BAP1 (Ubiquitin carboxyl-terminal hydrolase BAP1), Homo sapiens

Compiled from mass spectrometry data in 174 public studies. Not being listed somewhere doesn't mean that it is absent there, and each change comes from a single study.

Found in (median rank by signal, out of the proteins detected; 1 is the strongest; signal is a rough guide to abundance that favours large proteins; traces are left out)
- OVCAR-8 cells  #1300 of 6000 (1 study)
- HFFF-TERT fibroblasts (Homo sapiens with human cytomegalovirus)  #2000 of 5800 (1 study)
- Merkel cell carcinoma xenograft tumor (Homo sapiens with Mus musculus)  #2800 of 11000 (1 study)
- MEL202 R625G-DEG cells  #2900 of 7900 (1 study)
- THP-1 macrophages  #2700 of 6300 (2 studies, 1200 to 4100)
- D283 Med cells  #3400 of 9600 (1 study)
- HT-1080 cells  #3200 of 8200 (1 study)
- fibroblasts (Homo sapiens with Human betaherpesvirus 5)  #3000 of 6900 (1 study)
- RKO cells  #3400 of 7100 (2 studies, 3200 to 3500)
- Flp-In T-REx 293 cells  #3600 of 8300 (1 study)
- Hs 578T cells  #3000 of 5500 (1 study)
- HepG2 cells  #3700 of 8200 (4 studies, 2900 to 5900)
- HL-60 cells  #2600 of 3800 (1 study)
- HCT116 cells  #3900 of 9000 (3 studies, 3600 to 5400)
- TIG-3 cells  #3400 of 6700 (1 study)
- pancreatic cancer cells  #3200 of 5900 (2 studies, 2100 to 4400)
- CD34+ hematopoietic stem/progenitor cells  #3500 of 7000 (1 study)
- 1321N1 cells  #4500 of 11000 (1 study)
- mesenchymal stem cells  #3800 of 7500 (1 study)
- urothelial cells (Homo sapiens with BK polyomavirus)  #3900 of 7500 (1 study)
- THP-1 cells  #3600 of 6200 (3 studies, 2200 to 3800)
- urothelial cells  #3900 of 7500 (1 study)
- SEM cells  #4100 of 8100 (1 study)
- induced neurons  #4100 of 7800 (2 studies, 2000 to 6300)
- T-ALL cells  #4000 of 7500 (1 study)
- cancer cell lines  #4000 of 7300 (1 study)
- MDA-MB-231 cells  #4200 of 8000 (6 studies, 3200 to 6000)
- LPS141 cells  #3800 of 6600 (1 study)
- DLD-1 cells  #4600 of 9300 (2 studies, 2800 to 6300)
- A375 cells  #4200 of 8000 (5 studies, 2600 to 5600)
- U1 cells (Homo sapiens with Human immunodeficiency virus 1)  #3900 of 6400 (1 study)
- A549 cells (Homo sapiens with Influenza A virus)  #4500 of 8800 (2 studies, 4200 to 4900)
- HEK293T cells (Homo sapiens with Severe acute respiratory syndrome coronavirus 2)  #3500 of 5200 (1 study)
- HFFF-TERT fibroblasts  #3700 of 5700 (1 study)
- LS180 cells  #5100 of 11000 (1 study)
- NALM-6 cells  #4500 of 8100 (1 study)
- NCI-H292 cells  #3800 of 6000 (1 study)
- K562 cells  #4300 of 7700 (7 studies, 2200 to 4600)
- MelJuSo cells  #4000 of 6700 (1 study)
- KBM-7 cells  #4300 of 7500 (1 study)
- BT-549 cells  #4300 of 7500 (1 study)
- KM12L4a cells  #3800 of 5600 (1 study)
- BLM cells  #4500 of 7700 (1 study)
- HFFF-TERT fibroblasts (Homo sapiens with Vaccinia virus)  #3900 of 5800 (1 study)
- SaOS-2 cells  #4300 of 7000 (1 study)
- SK-MEL-147 cells  #4500 of 8000 (1 study)
- SK-MEL-28 cells  #5300 of 11000 (1 study)
- mesangial cells  #4200 of 6800 (1 study)
- MDA-MB-231-LM2 cells  #3800 of 5600 (1 study)
- HT-29 cells  #4200 of 6800 (1 study)
- THP-1 macrophages (Homo sapiens with Vaccinia virus)  #4400 of 7200 (1 study)
- SUM159PT cells  #4300 of 6800 (2 studies, 3700 to 4900)
- TEX cells  #4300 of 6800 (1 study)
- renal proximal tubular epithelial cells  #4500 of 7500 (1 study)
- HEK293T cells  #4500 of 7600 (9 studies, middle half 3700 to 5200)
- HEK293 cells  #4800 of 8200 (11 studies, middle half 4200 to 4900)
- MIA PaCa-2 cells  #4200 of 6500 (2 studies, 4200 to 4300)
- RC-K8 cells  #4700 of 7800 (1 study)
- U2OS cells  #4700 of 7800 (6 studies, 3000 to 6500)
- MCF7 cells  #4800 of 8200 (4 studies, 3100 to 5500)
- renal proximal tubular epithelial cells (Homo sapiens with BK polyomavirus)  #4600 of 7500 (1 study)
- melanoma cells  #4600 of 7400 (1 study)
- K029A cells  #4400 of 6600 (1 study)
- mobilized peripheral blood CD34+ cells  #4900 of 8300 (1 study)
- U937 cells  #4500 of 6800 (2 studies, 4100 to 4800)
- embryoid bodies  #5100 of 9000 (1 study)
- SK-MEL-2 cells  #4800 of 8000 (1 study)
- induced pluripotent stem cells  #4800 of 8000 (3 studies, 4400 to 6300)
- HAP1 cells  #4700 of 7400 (6 studies, 4000 to 5800)
- MOLT-4 cells  #4200 of 6100 (1 study)
- BT-20 cells  #4900 of 8100 (1 study)
- HFFF2 cells (Homo sapiens with Human betaherpesvirus 5)  #4500 of 6800 (1 study)
- fibroblasts  #4600 of 7300 (3 studies, 4000 to 5100)
- fibroblasts (Homo sapiens with Murine respirovirus)  #4700 of 7300 (1 study)
- HMy2.C1R cells  #4800 of 7700 (1 study)
- LM2 cells  #4700 of 7400 (1 study)
- iPSC-derived neuronal cells  #4800 of 7600 (1 study)
- SH-SY5Y cells  #5200 of 8900 (4 studies, 4200 to 6200)
- lymphoma cell lines  #5300 of 9100 (1 study)
- SNU-C5 cells (Homo sapiens with Escherichia coli)  #5300 of 9100 (1 study)
- A431 cells  #5000 of 7900 (1 study)
- HaCaT cells (Homo sapiens with Human alphaherpesvirus 1)  #4500 of 6600 (1 study)
- giant cell tumor of bone cells  #4700 of 7000 (1 study)
- SNU-C5 cells  #5000 of 8000 (1 study)
- Huh7 cells  #5700 of 10000 (2 studies, 5500 to 5900)
- Jurkat cells  #4900 of 7700 (3 studies, 3000 to 5800)
- embryonic stem cells  #5000 of 8000 (2 studies, 4800 to 5300)
- HFFF2 cells  #4600 of 6700 (1 study)
- SW480 cells  #5300 of 8500 (3 studies, 5000 to 5500)
- MM.1S cells  #5200 of 8300 (1 study)
- KYSE-270 cells  #5200 of 8300 (1 study)
- NCI-H1975 cells  #5200 of 7900 (1 study)
- NCI-H2030 cells  #5200 of 7900 (1 study)
- ARPE-19 cells  #5400 of 8300 (1 study)
- LS1034 cells  #5300 of 7900 (1 study)
- SW620 cells  #5400 of 7900 (1 study)
- iPSC-derived retinal pigment epithelium  #5300 of 7600 (1 study)
- LP-1 cells  #5500 of 8100 (1 study)
- foreskin fibroblasts  #5700 of 9000 (1 study)
- T-REx-293 cells  #5800 of 8900 (1 study)
- HMC3 cells  #5500 of 8100 (2 studies, 5400 to 5600)
- prostate cancer cells  #6100 of 9600 (1 study)
- lentoid bodies  #5800 of 8700 (1 study)
- COR-L24 cells  #5900 of 8500 (1 study)
- iPSC-derived cardiomyocytes  #6900 of 11000 (1 study)
- kidney tubular epithelial cells  #6400 of 9200 (1 study)
- MDA-MB-468 cells  #7100 of 11000 (1 study)

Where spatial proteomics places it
- nucleus  NCI-H1975 cells, NCI-H2009 cells, Flp-In 293 cells, HEK293 cells, iNeurons
- high-density nucleosol, including ribosome  HCC827 cells, MCF7 cells, NCI-H322 cells, U251 cells

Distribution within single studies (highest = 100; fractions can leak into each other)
- HCC1569 cells 100, HCC1937 cells 71, HCC1954 cells 70, BT-549 cells 69, down to HCC1187 cells 28
- LPS141 cells 100, BLM cells 70, SK-MEL-147 cells 68, SK-MEL-2 cells 62, down to MCF7 cells 38

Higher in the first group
- extravillous trophoblasts differentiated in culture from human trophoblast stem cells | BAP1 overexpression vs control, after EVT differentiation | quantified only in EVT BAP1-OE (n=3)
- human HEK293T cells | chronic heat stress 39 °C for 1 day vs 37 °C, wild type | 1.5× (n=3)
- human HFFF-TERT fibroblasts | MG132 (from 2 h after infection) vs no MG132, in vaccinia virus infection at 12 h | 1.4× (n=3)
- human hiPSC-derived Ngn2-induced neurons vs human hiPSCs | Ngn2-induced neurons (18 days) vs hiPSCs | 2.5× (n=2)
- H9 human embryonic stem cells differentiating into induced neurons by NGN2 induction | day 2 vs day 0 of neuronal differentiation | 1.4× (n=2)
- H9 human embryonic stem cells differentiating into induced neurons by NGN2 induction | day 4 vs day 0 of neuronal differentiation | 1.4× (n=2)
- H9 human embryonic stem cells differentiating into induced neurons by NGN2 induction | day 6 vs day 0 of neuronal differentiation | 1.4× (n=2)
- H9 human embryonic stem cells differentiating into induced neurons by NGN2 induction | day 8 vs day 0 of neuronal differentiation | 1.4× (n=2); this study has 2 more such comparisons
- human Ff-I01 iPSCs differentiated into hepatocyte-like cells in 2D culture | day 7 of differentiation vs day 0 iPSCs | 2.2× (n=3)
- human Ff-I01 iPSCs differentiated into hepatocyte-like cells in 2D culture | day 9 of differentiation vs day 0 iPSCs | 1.6× (n=3)
- human Ff-I01 iPSCs differentiated into hepatocyte-like cells in 2D culture | day 11 of differentiation vs day 0 iPSCs | 1.4× (n=3)
- syncytiotrophoblasts differentiated in culture from human trophoblast stem cells | BAP1 overexpression vs control, after syncytiotrophoblast differentiation | quantified only in STB BAP1-OE (n=3)
- trophoblast organoids derived from human trophoblast stem cells | BAP1 overexpression vs control | quantified only in Organoid BAP1-OE (n=3)

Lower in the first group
- human EW-7 Ewing sarcoma cells with doxycycline-inducible EWSR1-FLI1 shRNA | doxycycline-induced EWSR1-FLI1 knockdown vs untreated | 2.1× (n=3)
- human HFFF-TERT telomerase-immortalised foreskin fibroblasts | MVA infection with cytosine arabinoside (18 h) vs mock-infected | 1.5× (n=2)
- proliferative early-passage human IMR90 lung fibroblasts | Inflachromene (5 days) vs untreated | 2× (n=3)
- human iPSC-derived cells carrying doxycycline-inducible NGN2, cultured feeder-free | day 14 of neuronal induction vs undifferentiated iPSCs | 1.6× (n=3)
- human LNCaP cells grown in charcoal-stripped serum medium | 10 nM R1881 vs ethanol vehicle | 3.4× (n=3)
- human MDA-MB-231 breast cancer cells | palbociclib (7 days) vs DMSO, in serum-containing medium | 1.6× (n=2)
- human MDA-MB-231 breast cancer cells | palbociclib (7 days) vs DMSO, serum-free medium for the last 24 h | 1.6× (n=3)
- human SH-SY5Y neuroblastoma cells | differentiation for 10 days vs undifferentiated, wild type | 1.9× (n=3)
- PMA-differentiated human THP-1 macrophages | MVA infection (12 h) vs mock-infected (12 h) | 1.3× (n=2)

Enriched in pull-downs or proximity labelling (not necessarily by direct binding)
- anti-HA pull-downs of lysate from human BT549 breast cancer cells | HA-Ub-PA probe pull-down vs no-probe control | quantified only in HA-Ub-PA probe (n=2)
- anti-HA pull-downs of lysate from human BT549 breast cancer cells | HA-Ub-VME probe pull-down vs no-probe control | quantified only in HA-Ub-VME probe (n=2)
- BioID streptavidin pull-downs of BirA*-GR from human Flp-In T-REx 293 cells vs streptavidin pull-downs of BirA* control from human Flp-In T-REx 293 cells | BirA*-GR pull-down vs BirA* alone, both with dexamethasone | 100× (n=2)
- streptavidin pull-downs of BioID-labelled proteins from human Flp-In T-REx 293 cells | PIH1D1 BioID vs EGFP BioID, with FBS | 2.3× (n=3)
- streptavidin pull-downs of biotinylated proteins from human HAP1 cells | TurboID-PARP7 pull-down vs parental cells without TurboID | quantified only in TurboID-PARP7 (n=3)
- anti-IGF2BP3 or control IgG immunoprecipitates from human HCT116 cells | anti-IGF2BP3 pull-down vs control IgG, DMSO vehicle | quantified only in IGF2BP3 DMSO (n=3)
- anti-IGF2BP3 or control IgG immunoprecipitates from human HCT116 cells | anti-IGF2BP3 pull-down vs control IgG, tunicamycin | quantified only in IGF2BP3 tunicamycin (n=3)
- anti-IGF2BP3 or control IgG immunoprecipitates from human HCT116 cells | anti-IGF2BP3 pull-down with RNase wash vs control IgG, DMSO vehicle | quantified only in IGF2BP3 DMSO RNase (n=3)
- streptavidin pull-downs from human HEK293 cells | BirA*Flag-tLT330 pull-down vs BirA*Flag alone | 5.9× (n=3)
- streptavidin pull-downs from human HEK293T cells transiently expressing BirA* fusion proteins | BirA*-CoREST1 pull-down vs BirA*-NLS | 2.2× (n=3)
- streptavidin pull-downs from human HEK293T (Flp-In T-REx 293) cells with tetracycline-induced expression of the biotin ligase BirA*, grown with biotin | PSMA4-BirA* pull-down vs BirA* alone | 2.5× (n=4)
- streptavidin pull-downs of biotinylated proteins from human HEK293T cells expressing miniTurbo fusions | MAFG miniTurbo pull-down (DMSO) vs NLS-miniTurbo control | quantified only in MAFG DMSO (n=2)
- streptavidin pull-downs of biotinylated proteins from human RKO cells expressing TurboID-TRIM52 vs streptavidin pull-downs of biotinylated proteins from human RKO cells expressing TurboID-EGFP | TurboID-TRIM52 pull-down vs TurboID-EGFP pull-down, both untreated | 13× (n=3)
- streptavidin pull-downs of biotinylated proteins from human RKO cells expressing TurboID-TRIM52 vs streptavidin pull-downs of biotinylated proteins from human RKO cells expressing TurboID-EGFP | TurboID-TRIM52 pull-down vs TurboID-EGFP pull-down, both with epoxomicin | 9× (n=3)
- anti-HA pull-downs from human SH-SY5Y neuroblastoma cell lysates | HA-Ub-PA probe pull-down vs no-probe control | quantified only in probe, DMSO (n=2)
- streptavidin pull-downs from human U2OS Flp-In T-REx cells expressing TurboID fusions, induced with tetracycline for 24 h | TurboID-Δ133p53β pull-down vs TurboID alone | 2.2× (n=3)

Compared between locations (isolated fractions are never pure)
- Homo sapiens CD4+ T cells | nucleus vs cytosol, resting cells | 2.1× higher (n=3)
- Homo sapiens foreskin fibroblasts | nuclear vs cytoplasmic fraction, mock-infected | quantified only in Nucleus mock (n=3)
- Homo sapiens HEK293F cells | nuclear fraction vs cytoplasmic fraction | quantified only in nucleus input (n=4)
- human neural stem cells | nucleus vs cytosol | 1.7× higher (n=4)
- Homo sapiens | RKO cells vs iPSCs | 1.9× higher (n=3)

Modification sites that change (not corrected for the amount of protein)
- S369 phosphorylation (Q92560): human BL-2 Burkitt lymphoma cells | 30 min anti-IgM stimulation vs unstimulated, both with DMSO solvent | 1.5× lower (n=2)
- S369 phosphorylation (Q92560): human OVCAR-8 ovarian cancer cells | brigatinib (2.5 µM, 24 h) vs untreated | 1.6× higher (n=3)
- S513 and/or T517 phosphorylation (Q92560): human SH-SY5Y neuroblastoma cells, serum-starved for 4 h | insulin (10 nM, 15 min) vs unstimulated | 1.5× lower (n=5)
- S520 and/or S521 phosphorylation (Q92560): human SH-SY5Y neuroblastoma cells, serum-starved for 4 h | insulin (10 nM, 15 min) vs unstimulated | 2.1× lower (n=5)
- S520 and/or S521 phosphorylation (Q92560): human SH-SY5Y neuroblastoma cells, serum-starved for 4 h | IGF-1 (10 nM, 15 min) vs unstimulated | 2.1× lower (n=6)
- S520 and/or S521 phosphorylation (Q92560): human SH-SY5Y neuroblastoma cells, serum-starved for 4 h | 1Ins analog (10 nM, 15 min) vs unstimulated | 1.8× lower (n=6)
- S521 phosphorylation (Q92560): human A549 cells | HBSS starvation (1 h) vs fed DMEM | 1.8× lower (n=6)
- S583 phosphorylation (Q92560): human 59M ovarian cancer cells | CT45 siRNA vs control siRNA, untreated | 2.2× higher (n=4)
- S583 phosphorylation (Q92560): human RPE1 epithelial cells | DYRK1B-SFB overexpression (doxycycline, 36 h) vs DYRK1B control line | 1.5× higher (n=2)
- S592 phosphorylation (Q92560): human PANC-1 pancreatic carcinoma cells | vvDD-IL2 vaccinia virus infection vs mock | 1.6× higher (n=4)
- S597 phosphorylation (Q92560): human 59M ovarian cancer cells | CT45 siRNA vs control siRNA, untreated | 2.3× higher (n=4)
- S597 phosphorylation (Q92560): human pluripotent stem cells differentiating into cerebral organoids | 8 days vs 0 min of differentiation | 1.5× higher (n=4)
- T517 phosphorylation (Q92560): human cardiac myocytes (HCM) in culture | 10% serum (10 min) vs untreated | 21× lower (n=4)
- T517 phosphorylation (Q92560): human foreskin fibroblast HFF-1 cells | monkeypox virus infection (24 h) vs mock | 2.3× lower (n=5)